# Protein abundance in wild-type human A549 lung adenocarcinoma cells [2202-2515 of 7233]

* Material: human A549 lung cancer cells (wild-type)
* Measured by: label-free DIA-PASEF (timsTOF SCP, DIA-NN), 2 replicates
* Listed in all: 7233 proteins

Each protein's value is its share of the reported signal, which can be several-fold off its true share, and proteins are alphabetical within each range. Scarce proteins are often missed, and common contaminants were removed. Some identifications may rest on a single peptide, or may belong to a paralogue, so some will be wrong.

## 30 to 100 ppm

| gene name | accession |
| --- | --- |
| ABI1 | Q8IZP0 |
| ABRAXAS2 | Q15018 |
| ACACA | Q13085 |
| ACAT2 | Q9BWD1 |
| ACOT7 | O00154 |
| ACTBL2 | Q562R1 |
| ACY1 | Q03154 |
| ADAR | P55265 |
| ADI1 | Q9BV57 |
| ADSL | P30566 |
| AHCYL1 | O43865 |
| AKR1C1 | Q04828 |
| AKT1S1 | Q96B36 |
| ALDH6A1 | Q02252 |
| AP3D1 | O14617 |
| AP3S1 | Q92572 |
| ARIH1 | Q9Y4X5 |
| ARL6IP1 | Q15041 |
| ARPC1A | Q92747 |
| ARPC5L | Q9BPX5 |
| ARSK | Q6UWY0 |
| ASH1L | Q9NR48 |
| ASPSCR1 | Q9BZE9 |
| ASS1 | P00966 |
| ATAD3B | Q5T9A4 |
| ATG7 | O95352 |
| ATOX1 | O00244 |
| ATP13A1 | Q9HD20 |
| ATRIP | Q8WXE1 |
| ATXN10 | Q9UBB4 |
| B2M | P61769 |
| BAIAP2L1 | Q9UHR4 |
| BAZ1A | Q9NRL2 |
| BCCIP | Q9P287 |
| BICRAL | Q6AI39 |
| CAB39 | Q9Y376 |
| CADPS2 | Q86UW7 |
| CAPZA2 | P47755 |
| CASP7 | P55210 |
| CCDC9 | Q9Y3X0 |
| CD2BP2 | O95400 |
| CFAP263 | Q9H0I3 |
| CFDP1 | Q9UEE9 |
| CHID1 | Q9BWS9 |
| CLCN7 | P51798 |
| CLN6 | Q9NWW5 |
| CLPP | Q16740 |
| CLPTM1L | Q96KA5 |
| CLPX | O76031 |
| CLUH | O75153 |
| COL16A1 | Q07092 |
| COMT | P21964 |
| COQ8B | Q96D53 |
| COX19 | Q49B96 |
| CPD | O75976 |
| CPSF3 | Q9UKF6 |
| CREB5 | Q02930 |
| CRLF3 | Q8IUI8 |
| CTSC | P53634 |
| CUL1 | Q13616 |
| CYC1 | P08574 |
| DBI | P07108 |
| DBT | P11182 |
| DCPS | Q96C86 |
| DCTN4 | Q9UJW0 |
| DDX41 | Q9UJV9 |
| DENND10P1 | Q6NSW5 |
| DHRS2 | Q13268 |
| DHRS3 | O75911 |
| DHRS4 | Q9BTZ2 |
| DIS3 | Q9Y2L1 |
| DLG1 | Q12959 |
| DLGAP4 | Q9Y2H0 |
| DNAAF10 | Q96MX6 |
| DNAAF5 | Q86Y56 |
| DNAJB2 | P25686 |
| DPP7 | Q9UHL4 |
| DSG2 | Q14126 |
| EFHD1 | Q9BUP0 |
| EFR3B | Q9Y2G0 |
| EIF4G3 | O43432 |
| ELMO2 | Q96JJ3 |
| ELMOD2 | Q8IZ81 |
| ELP3 | Q9H9T3 |
| EML1 | O00423 |
| EPS15L1 | Q9UBC2 |
| ERAP1 | Q9NZ08 |
| ERI3 | O43414 |
| EXOC4 | Q96A65 |
| F11R | Q9Y624 |
| FAH | P16930 |
| FAHD2A | Q96GK7 |
| FAM114A1 | Q8IWE2 |
| FAM136A | Q96C01 |
| FBXO22 | Q8NEZ5 |
| FCHO2 | Q0JRZ9 |
| FDFT1 | P37268 |
| FEN1 | P39748 |
| FKBP11 | Q9NYL4 |
| FMNL1 | O95466 |
| FN3KRP | Q9HA64 |
| FNDC3B | Q53EP0 |
| FSIP2 | Q5CZC0 |
| FUNDC2 | Q9BWH2 |
| GALNT1 | Q10472 |
| GBA1 | P04062 |
| GLUL | P15104 |
| GMDS | O60547 |
| GMPPB | Q9Y5P6 |
| GNAI1 | P63096 |
| GNAQ | P50148 |
| GNE | Q9Y223 |
| GOLGA5 | Q8TBA6 |
| GOSR1 | O95249 |
| GPHN | Q9NQX3 |
| GRIPAP1 | Q4V328 |
| GSDME | O60443 |
| GSTZ1 | O43708 |
| GTF2F1 | P35269 |
| GTF2I | P78347 |
| GUK1 | Q16774 |
| H2AC14 | Q99878 |
| HARS2 | P49590 |
| HERC2 | O95714 |
| HIKESHI | Q53FT3 |
| HMBS | P08397 |
| HMGCS1 | Q01581 |
| HPCAL1 | P37235 |
| HSPA13 | P48723 |
| HSPA14 | Q0VDF9 |
| HTRA2 | O43464 |
| IFT27 | Q9BW83 |
| IGF2R | P11717 |
| ILK | Q13418 |
| KIF1B | O60333 |
| KLC2 | Q9H0B6 |
| KMT2C | Q8NEZ4 |
| LAMTOR1 | Q6IAA8 |
| LANCL1 | O43813 |
| LARP4 | Q71RC2 |
| LCMT1 | Q9UIC8 |
| LDHAL6B | Q9BYZ2 |
| LMF2 | Q9BU23 |
| LPCAT1 | Q8NF37 |
| LXN | Q9BS40 |
| LYPLA2 | O95372 |
| LYRM4 | Q9HD34 |
| MAIP1 | Q8WWC4 |
| MAP1S | Q66K74 |
| MAPK8 | P45983 |
| MARCHF5 | Q9NX47 |
| MATR3 | P43243 |
| MBNL1 | Q9NR56 |
| MICU1 | Q9BPX6 |
| MKI67 | P46013 |
| MMS19 | Q96T76 |
| MOB1A | Q9H8S9 |
| MOB1B | Q7L9L4 |
| MPRIP | Q6WCQ1 |
| MRM1 | Q6IN84 |
| MRPL1 | Q9BYD6 |
| MRPL13 | Q9BYD1 |
| MRPL18 | Q9H0U6 |
| MRPL20 | Q9BYC9 |
| MRPL28 | Q13084 |
| MRPL4 | Q9BYD3 |
| MRPL9 | Q9BYD2 |
| MRPS21 | P82921 |
| MRPS31 | Q92665 |
| MRPS34 | P82930 |
| MRPS5 | P82675 |
| MRPS9 | P82933 |
| MSRB3 | Q8IXL7 |
| MSTO1 | Q9BUK6 |
| MTREX | P42285 |
| MTX3 | Q5HYI7 |
| MUC16 | Q8WXI7 |
| MYCBP2 | O75592 |
| MYO1E | Q12965 |
| MYO1F | O00160 |
| NAA35 | Q5VZE5 |
| NADSYN1 | Q6IA69 |
| NAP1L1 | P55209 |
| NARF | Q9UHQ1 |
| NDRG1 | Q92597 |
| NDUFAF3 | Q9BU61 |
| NDUFB6 | O95139 |
| NEDD4L | Q96PU5 |
| NEK9 | Q8TD19 |
| NES | P48681 |
| NIBAN1 | Q9BZQ8 |
| NIF3L1 | Q9GZT8 |
| NRDC | O43847 |
| NRP1 | O14786 |
| NUBPL | Q8TB37 |
| NUDT4B | A0A024RBG1 |
| NUMB | P49757 |
| NUP43 | Q8NFH3 |
| OCRL | Q01968 |
| OTULIN | Q96BN8 |
| PAK2 | Q13177 |
| PAPSS1 | O43252 |
| PCYT1A | P49585 |
| PDLIM2 | Q96JY6 |
| PDXDC1 | Q6P996 |
| PGGT1B | P53609 |
| PGP | A6NDG6 |
| PIP4K2A | P48426 |
| PLCB3 | Q01970 |
| POFUT1 | Q9H488 |
| POFUT2 | Q9Y2G5 |
| POLR1B | Q9H9Y6 |
| POP4 | O95707 |
| PPAT | Q06203 |
| PPID | Q08752 |
| PPOX | P50336 |
| PPP1R12A | O14974 |
| PPP5C | P53041 |
| PPWD1 | Q96BP3 |
| PRKAB1 | Q9Y478 |
| PRPS2 | P11908 |
| PSMB3 | P49720 |
| PSMB8 | P28062 |
| PSME4 | Q14997 |
| PSPC1 | Q8WXF1 |
| PTGFRN | Q9P2B2 |
| PTP4A1 | Q93096 |
| PTPN12 | Q05209 |
| PTPRD | P23468 |
| PWP1 | Q13610 |
| PYCR3 | Q53H96 |
| RAB8A | P61006 |
| RAB9A | P51151 |
| RABEPK | Q7Z6M1 |
| RABL3 | Q5HYI8 |
| RABL6 | Q3YEC7 |
| RAD50 | Q92878 |
| RAI14 | Q9P0K7 |
| RANBP3 | Q9H6Z4 |
| RAP1GDS1 | P52306 |
| RAP2B | P61225 |
| RCC1L | Q96I51 |
| RDH13 | Q8NBN7 |
| RELA | Q04206 |
| RGS10 | O43665 |
| RIOK3 | O14730 |
| RPAP3 | Q9H6T3 |
| RPLP1 | P05386 |
| RPP40 | O75818 |
| RSF1 | Q96T23 |
| SAP18 | O00422 |
| SAR1B | Q9Y6B6 |
| SCAMP1 | O15126 |
| SCAMP4 | Q969E2 |
| SELENOS | Q9BQE4 |
| SETD3 | Q86TU7 |
| SGTB | Q96EQ0 |
| SH3GLB1 | Q9Y371 |
| SKIL | P12757 |
| SLC27A2 | O14975 |
| SLC27A4 | Q6P1M0 |
| SLC35B2 | Q8TB61 |
| SMCO2 | A6NFE2 |
| SNAP29 | O95721 |
| SNF8 | Q96H20 |
| SNRPB2 | P08579 |
| SPEN | Q96T58 |
| SRPK1 | Q96SB4 |
| SRPRA | P08240 |
| SRRM2 | Q9UQ35 |
| SRSF10 | O75494 |
| SSR1 | P43307 |
| SSU72 | Q9NP77 |
| STAT3 | P40763 |
| STAT5B | P51692 |
| STK26 | Q9P289 |
| STRA6 | Q9BX79 |
| STX8 | Q9UNK0 |
| STXBP2 | Q15833 |
| SUMO1 | P63165 |
| SYNE1 | Q8NF91 |
| SYNGR1 | O43759 |
| SYNGR3 | O43761 |
| TARS2 | Q9BW92 |
| TBC1D31 | Q96DN5 |
| TBL2 | Q9Y4P3 |
| TGFBI | Q15582 |
| THBS1 | P07996 |
| THEM6 | Q8WUY1 |
| TMEM30A | Q9NV96 |
| TMOD2 | Q9NZR1 |
| TMX3 | Q96JJ7 |
| TOM1 | O60784 |
| TOM1L2 | Q6ZVM7 |
| TPM2 | P07951 |
| TPP2 | P29144 |
| TRA2A | Q13595 |
| TRIP4 | Q15650 |
| TRMT61A | Q96FX7 |
| TTC9C | Q8N5M4 |
| UAP1 | Q16222 |
| UBE2D1 | P51668 |
| UBE2G2 | P60604 |
| UFM1 | P61960 |
| UQCR11 | O14957 |
| VAMP7 | P51809 |
| VPS25 | Q9BRG1 |
| VPS28 | Q9UK41 |
| WBP11 | Q9Y2W2 |
| WDR44 | Q5JSH3 |
| WNK1 | Q9H4A3 |
| XPO5 | Q9HAV4 |
| YME1L1 | Q96TA2 |
| ZRANB2 | O95218 |